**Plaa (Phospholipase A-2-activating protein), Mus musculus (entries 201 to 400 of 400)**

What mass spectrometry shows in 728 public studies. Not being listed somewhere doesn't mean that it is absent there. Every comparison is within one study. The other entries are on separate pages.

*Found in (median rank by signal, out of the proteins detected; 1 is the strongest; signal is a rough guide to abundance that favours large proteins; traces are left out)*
hippocampus  rank 1400 of 4400 (39 studies, middle half 1100 to 1800)
cerebral cortex  rank 1400 of 4800 (14 studies, middle half 1300 to 1700)
Hoxb8-derived macrophages  rank 1500 of 5100 (2 studies, 1400 to 1600)
splenic CD4+ T cells  rank 860 of 1700 (1 study)
brain  rank 1500 of 5000 (43 studies, middle half 980 to 1800)
ventral tegmental area  rank 1200 of 3200 (1 study)
jejunum  rank 1600 of 5400 (3 studies, 1400 to 2400)
bone marrow  rank 1500 of 4400 (4 studies, 1300 to 2300)
lung  rank 1700 of 5700 (19 studies, middle half 1200 to 2200)
induced regulatory T cells  rank 1300 of 3800 (1 study)
microglia  rank 1700 of 5600 (10 studies, middle half 1600 to 2000)
forebrain excitatory neurons  rank 1500 of 4700 (1 study)
sperm  rank 1400 of 4200 (3 studies, 1300 to 1800)
intestinal organoids  rank 1500 of 4600 (3 studies, 1300 to 2100)
heart infarct border zone  rank 1200 of 2900 (1 study)
gastrocnemius muscle  rank 1400 of 3800 (4 studies, 1100 to 1800)
neuroblastoma tumor  rank 2100 of 8200 (2 studies, 1600 to 2500)
mIMCD-3 cells  rank 1600 of 5100 (2 studies, 1500 to 1800)
aortic arch  rank 930 of 1700 (1 study)
subcutaneous adipose tissue  rank 1800 of 6200 (2 studies, 1600 to 2000)
kidney tubules  rank 1800 of 6100 (2 studies, 1500 to 2100)
cortex  rank 1700 of 5400 (2 studies, 1700 to 1800)
TtT/GF cells  rank 1000 of 2000 (1 study)
CT26 cells  rank 1100 of 2100 (1 study)
peritoneal macrophages  rank 1900 of 6800 (1 study)
large intestine  rank 2000 of 7300 (1 study)
pancreatic epithelial cells  rank 1700 of 5400 (1 study)
immortalized bone marrow-derived macrophages  rank 1700 of 5100 (3 studies, 570 to 2600)
synovial fluid cells  rank 1300 of 3100 (1 study)
hypothalamus  rank 1900 of 6200 (6 studies, 1400 to 2900)
C2C12 myotubes  rank 1500 of 3700 (4 studies, 1100 to 2700)
glomerulus  rank 1700 of 5100 (4 studies, 1300 to 4300)
cerebellum  rank 1600 of 4500 (10 studies, middle half 1400 to 1900)
kidney abscess (Mus musculus with Staphylococcus aureus)  rank 1100 of 2100 (1 study)
GT1-7 cells  rank 1500 of 3700 (1 study)
bone marrow-derived dendritic cells  rank 1300 of 2900 (2 studies, 1200 to 1400)
dentate gyrus  rank 1500 of 3800 (2 studies, 1200 to 1900)
macrophages  rank 1800 of 5500 (2 studies, 1600 to 2100)
mesangial cells  rank 1500 of 3500 (1 study)
Hoxb8-derived neutrophils  rank 1600 of 3900 (1 study)
abscess interface (Mus musculus with Staphylococcus aureus)  rank 1200 of 2200 (1 study)
Paneth cells (Mus musculus with Salmonella enterica)  rank 1700 of 4600 (1 study)
C2C12 myoblasts  rank 1000 of 1700 (1 study)
Hoxb8-FL cells  rank 1300 of 2600 (1 study)
small intestine epithelium  rank 1600 of 4200 (2 studies, 1500 to 1800)
forepaw  rank 1500 of 3500 (1 study)
fetal liver HSPCs  rank 1600 of 3800 (1 study)
cecum  rank 1600 of 4200 (1 study)
astrocytes  rank 2100 of 6800 (2 studies, 1200 to 3000)
sciatic nerve  rank 1900 of 5500 (6 studies, 350 to 2200)
Paneth cells  rank 1700 of 4600 (1 study)
visceral adipose tissue  rank 2000 of 6300 (2 studies, 1900 to 2100)
mixed forebrain culture  rank 1500 of 3300 (1 study)
nucleus accumbens  rank 1900 of 5400 (1 study)
brown adipose tissue  rank 1800 of 4600 (9 studies, middle half 1300 to 2100)
intestine  rank 2000 of 6000 (4 studies, 730 to 3900)
small cell lung cancer cells  rank 2000 of 5700 (1 study)
back skin  rank 1600 of 3600 (1 study)
kidney cortex  rank 1100 of 1800 (1 study)
brain endothelial cells  rank 1700 of 4300 (5 studies, 1400 to 2400)
activated T cells  rank 1300 of 2300 (1 study)
forearm bone  rank 2100 of 6400 (1 study)
epididymal white adipose tissue  rank 2000 of 5500 (4 studies, 890 to 2300)
3T3-L1 adipocytes  rank 1500 of 3000 (1 study)
bone marrow-derived dendritic cells (Mus musculus with Murine coronavirus)  rank 1400 of 2600 (1 study)
stomach  rank 2400 of 7700 (3 studies, 1600 to 2600)
cardiac endothelial cells  rank 1300 of 2100 (1 study)
colon  rank 1700 of 3900 (9 studies, middle half 1400 to 2000)
pancreatic cancer cells  rank 2400 of 7100 (1 study)
colon epithelium (Mus musculus with Citrobacter rodentium)  rank 2200 of 6300 (1 study)
hematopoietic progenitor cells  rank 2300 of 6600 (1 study)
femur  rank 2200 of 6200 (1 study)
muscle-tendon junction  rank 1700 of 3400 (1 study)
brainstem  rank 2000 of 5000 (2 studies, 1600 to 2500)
splenic red pulp macrophages  rank 2300 of 6400 (1 study)
triceps brachii muscle  rank 1300 of 2000 (1 study)
aorta  rank 1900 of 4400 (3 studies, 1700 to 2200)
lymph node fibroblastic reticular cells  rank 1500 of 2800 (1 study)
pelvis  rank 2300 of 6100 (1 study)
blood myeloid cells  rank 2300 of 6000 (1 study)
osteoclasts  rank 1800 of 3400 (1 study)
tibialis anterior muscle  rank 1500 of 2400 (2 studies, 1300 to 1700)
retina  rank 2100 of 4800 (7 studies, 1100 to 2700)
submandibular gland  rank 1900 of 3900 (1 study)
spinal cord  rank 1800 of 3400 (4 studies, 1200 to 2000)
calvaria  rank 2100 of 4600 (1 study)
sublingual gland  rank 2000 of 3900 (1 study)
intestinal epithelial cells  rank 2700 of 7300 (1 study)
bone marrow-derived macrophages (Mus musculus with Mycobacterium avium)  rank 1500 of 2100 (1 study)
saliva  rank 1700 of 2700 (1 study)
MIN6 cells  rank 2500 of 5600 (2 studies, 1400 to 3500)
primary hepatocytes  rank 2300 of 4900 (2 studies, 1800 to 2900)
quadriceps muscle  rank 1800 of 3100 (3 studies, 580 to 2200)
Y1 cells  rank 2000 of 3400 (1 study)
J774A.1 cells  rank 2700 of 5900 (1 study)
cortical GFP-negative cells  rank 2300 of 3900 (2 studies, 2000 to 2600)
tendon  rank 2200 of 3600 (1 study)
prostate  rank 2100 of 3100 (2 studies, 1900 to 2300)
hippocampal CA pyramidal cell layer  rank 2300 of 3800 (1 study)
circle of Willis  rank 2400 of 4000 (1 study)
dentate gyrus granule cell layer  rank 2400 of 3700 (1 study)
hepatoma cells  rank 3600 of 8600 (1 study)
Hepa 1-6 cells  rank 4700 of 7800 (1 study)
hippocampal graft (Homo sapiens with Mus musculus)  rank 4800 of 7600 (1 study)
mammary xenograft tumor (Homo sapiens with Mus musculus)  rank 5400 of 8100 (1 study)

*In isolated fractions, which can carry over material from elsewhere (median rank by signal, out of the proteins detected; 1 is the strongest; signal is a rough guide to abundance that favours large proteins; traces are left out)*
MH-S cells, extracellular vesicles  rank 320 of 4300 (1 study)
small intestine, extracellular vesicles  rank 160 of 900 (1 study)
embryonic stem cells, cytosol  rank 410 of 3300 (1 study)
hepatic stellate cells, cytosol  rank 400 of 3100 (1 study)
gastrocnemius muscle, soluble fraction  rank 480 of 4300 (1 study)
primary myoblasts, cytoplasm  rank 450 of 3800 (1 study)
early differentiated embryonic stem cells, chromatin  rank 480 of 4200 (1 study)
lung, extracellular vesicles  rank 460 of 3600 (1 study)
embryonic stem cells, chromatin  rank 460 of 3500 (3 studies, 400 to 1200)
epiblast stem cells, chromatin  rank 500 of 4000 (1 study)
small intestinal epithelial cells, cytosol  rank 580 of 4900 (1 study)
bone marrow neutrophils, neutrophil extracellular traps  rank 580 of 4600 (1 study)
SCLC cells, extracellular vesicles  rank 410 of 2300 (1 study)
astrocytes, culture medium  rank 540 of 3400 (1 study)
MC38 cells, culture medium  rank 440 of 1800 (1 study)
T-cell blasts, exosomes  rank 620 of 3100 (1 study)
mesothelial cells, cytosol  rank 730 of 4200 (1 study)
bone marrow neutrophils, neutrophil extracellular traps (Mus musculus with SFTS virus)  rank 770 of 4200 (1 study)
9091 pancreatic cancer cells, culture medium  rank 650 of 2700 (1 study)
embryonic fibroblasts, cytoplasm  rank 550 of 2000 (1 study)
stem cells, chromatin  rank 850 of 4300 (1 study)
C2C12 cells, cytoplasm  rank 1100 of 6900 (1 study)
embryonic fibroblasts, membranes  rank 820 of 3700 (1 study)
heart left ventricle, soluble fraction  rank 840 of 3800 (1 study)
gonadal white adipocytes, culture medium  rank 1100 of 6900 (1 study)
liver, cytoplasm  rank 1100 of 6600 (1 study)
liver, post-nuclear supernatant  rank 900 of 3800 (1 study)
T-cell blasts, T-cell immunological synaptosomes  rank 840 of 3300 (1 study)
cerebral cortex, synaptoneurosomes  rank 1400 of 8600 (1 study)
pancreatic cancer cells, culture medium  rank 800 of 2800 (1 study)
bone marrow, cytoplasm  rank 1300 of 7300 (1 study)
heart, membranes  rank 1100 of 4900 (1 study)
embryonic stem cells, nucleus  rank 1000 of 4200 (1 study)
cortical neuron neurites, neurites  rank 1100 of 4500 (1 study)
pancreas, soluble fraction  rank 1100 of 4000 (1 study)
bone marrow, membranes  rank 1800 of 8900 (1 study)
hippocampus, cytosol  rank 1700 of 7800 (1 study)
hippocampus, synaptosomes  rank 1400 of 5000 (1 study)
cortical neuron soma, soma  rank 1500 of 5800 (1 study)
striatum, synaptosomes  rank 1800 of 7800 (1 study)
mesothelial cells, membranes  rank 1600 of 6000 (1 study)
brain microvessels, microvascular fragments  rank 2000 of 9100 (1 study)
cerebral cortex, cytosol  rank 2000 of 8200 (1 study)
lung, nuclear extract  rank 2000 of 7400 (1 study)
liver, nuclear extract  rank 1900 of 6500 (1 study)

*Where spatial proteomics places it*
cytoplasm  liver

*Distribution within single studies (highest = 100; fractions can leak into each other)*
thymus 100, spleen 93, lung 14
4-cell embryo 100, late 2-cell embryo 97, MII oocytes 90, morula 88, down to blastocyst 37
BV-2 cells 100, cultured microglia 55, microglia 45
fractions of neural stem cells: cytosol 100, whole 63, nucleus 18
fractions of 4T1 cells: large extracellular vesicles 100, 2800 g pellet 75, small extracellular vesicles 62, blebbisomes 57, down to motile vesicles 24

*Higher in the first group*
8 weeks high-fat diet vs 8 weeks regular chow [epididymal visceral white adipose tissue of mice]: 2.8-fold (n=5)
4 weeks high-fat diet then 4 weeks chow vs 8 weeks regular chow [epididymal visceral white adipose tissue of mice]: 2.1-fold (n=5)
heterozygous Chchd10 mutant knock-in vs wild type [heart tissue of mice]: 1.4-fold (n=4)
hepatocyte-specific Atg7 knockout vs control [cytoplasmic fraction of livers from 3-month-old C57BL/6 mice]: 1.8-fold
day 21 vs day 7 of osteogenic differentiation [matrix vesicles isolated from extracellular matrix of MC3T3-E1 mouse osteoblast cultures]: 1.4-fold (n=3)
lean-mouse adipocyte EVs (SEC) vs vehicle [SILAC heavy-labelled mouse MIN6 insulinoma cells]: 1.5-fold (n=4)
obese-mouse adipocyte EVs (ultracentrifugation) vs vehicle [SILAC heavy-labelled mouse MIN6 insulinoma cells]: 1.6-fold (n=4)
postnatal day 5 vs day 2 [oocytes isolated from mouse ovaries]: 1.8-fold (n=6)
postnatal day 10 vs day 5 [oocytes isolated from mouse ovaries]: 1.5-fold (n=6)
postnatal day 15 vs day 10 [oocytes isolated from mouse ovaries]: 1.9-fold (n=6)

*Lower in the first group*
blastocyst vs full-grown oocyte [blastocysts from C57BL/6J female x PWK/PhJ male mice, cultured in vitro from 8-cell embryos vs full-grown oocytes of C57BL/6J female mice]: 4.7-fold (n=2)
wild-type C. rodentium-attached cells (6 dpi) vs uninfected [EpCAM+ colonic epithelial cells sorted from distal colon of C57BL/6 mice]: 1.4-fold (n=3)
CRM12 C. rodentium-attached cells (6 dpi) vs uninfected [EpCAM+ colonic epithelial cells sorted from distal colon of C57BL/6 mice]: 1.4-fold (n=3)
CYLD-deficient vs wild-type, day 3 of reprogramming [mouse embryonic fibroblasts and early iPSC colonies during reprogramming with Yamanaka factors]: 1.6-fold (n=3)
CYLD-deficient vs wild-type, day 4 of reprogramming [mouse embryonic fibroblasts and early iPSC colonies during reprogramming with Yamanaka factors]: 2.2-fold (n=3)
120 h vs 0 h [mouse embryonic stem cell-derived gastruloids]: 1.5-fold (n=3)
unilateral ureteral obstruction vs sham operation [kidney of adult mice]: 2.1-fold (n=5)
4F mini-oocytes (day 21) vs in vivo fully grown oocytes [oocyte-like cells (mini-oocytes) induced in culture from mouse embryonic stem cells vs fully grown oocytes collected from ovaries of mice]: 2.5-fold (n=3)
8F mini-oocytes (day 21) vs in vivo fully grown oocytes [oocyte-like cells (mini-oocytes) induced in culture from mouse embryonic stem cells vs fully grown oocytes collected from ovaries of mice]: 2.4-fold (n=3)

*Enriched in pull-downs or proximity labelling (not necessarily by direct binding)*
anti-EZH2 pull-down vs IgG control [immunoprecipitates from the cytoplasmic fraction of mouse B16 melanoma cells]: quantified only in EZH2 IP (n=3)
Myc-BirA*-TRIM9 deltaRING pull-down vs Myc-BirA* alone [streptavidin pull-downs of biotinylated proteins from cultured mouse embryonic cortical neurons]: 2.2-fold (n=2)
Myc-BirA*-TRIM67 deltaRING pull-down vs Myc-BirA* alone [streptavidin pull-downs of biotinylated proteins from cultured mouse embryonic cortical neurons]: 2.1-fold (n=2)
10 µM sterculic acid vs vehicle, no LPS [streptavidin pull-downs of biotin-tetrazine clicked proteins from mouse DC2.4 dendritic cells]: 2.4-fold (n=3)
10 µM sterculic acid vs vehicle, both after 100 ng/mL LPS for 24 h [streptavidin pull-downs of biotin-tetrazine clicked proteins from mouse DC2.4 dendritic cells]: 2.6-fold (n=3)
mTurbo-RBM7 (10 min biotin) vs untagged cells (10 min biotin) [streptavidin pull-downs from mouse embryonic stem cells]: 210-fold (n=3)
KLF5 antibody pull-down vs IgG control [anti-KLF5 and control IgG immunoprecipitations from mouse E14 embryonic stem cells]: quantified only in ESC KLF5 (n=3)
MCM2-TurboID pull-down vs control [streptavidin pull-downs of biotinylated proteins from S-phase synchronized mouse NIH3T3 cells]: 2.3-fold (n=2)
Advillin-Cre TurboID vs Cre-negative control, both given biotin water [streptavidin pull-downs from plantar paw skin of adult mice fed biotin water]: 2.3-fold (n=9)
Anxa1-Cre APEX2 pull-down vs Cre-negative control, Lrrk2 G2019S vehicle [streptavidin pull-downs of APEX2-biotinylated proteins from the striatum of adult mice with Anxa1-Cre-targeted dopamine axons]: 11-fold (n=3)
KLF5 antibody pull-down vs IgG control [anti-KLF5 and control IgG immunoprecipitations from mouse trophoblast stem cells]: 26-fold (n=3)

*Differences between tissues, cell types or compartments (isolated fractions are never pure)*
MoVes vs small EVs [extracellular vesicles from mouse 4T1 breast cancer cells]: 2.3-fold lower (n=3)
MoVes vs large EVs [extracellular vesicles from mouse 4T1 breast cancer cells]: 4.7-fold lower (n=3)
brain capillary fraction vs whole brain lysate [Mus musculus]: 2-fold lower (n=4)
GFP-positive interneurons vs GFP-negative cells, both sham [Mus musculus]: 2.5-fold higher (n=6)
left atrium vs left ventricle [heart tissue of mice]: 1.8-fold higher (n=3)
lung vs liver, ZT7 [Mus musculus nuclear extract]: 1.5-fold lower (n=3)
nucleus vs whole cell input [mouse neural stem cells]: 3.5-fold lower (n=4)
nucleus vs cytosol [mouse neural stem cells]: 5.6-fold lower (n=4)
sorted mast cells vs total peritoneal exudate cells [Mus musculus]: 2.1-fold higher (n=6)
exosomes vs parental cell lysate [Mus musculus T-cell blasts]: 2.9-fold higher (n=3)
TIS vs parental cell lysate [Mus musculus T-cell blasts]: 3.1-fold higher (n=3)

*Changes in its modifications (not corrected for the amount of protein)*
S466 phosphorylation (P27612): quizartinib (24 h) vs untreated [mouse Ba/F3 cells expressing FLT3-ITD with the insertion in the juxtamembrane domain]: 2.1-fold lower (n=4)
S466 phosphorylation (P27612): etoposide (0.5 µM, 4 h) vs untreated [mouse embryonic stem cells grown in SILAC medium]: 2-fold lower (n=2)
T321 phosphorylation (P27612): high KCl (56 mM, 5 min) vs low KCl (5.6 mM, 5 min) [cultured hippocampal neurons from mouse embryos (DIV21)]: 1.6-fold higher (n=4)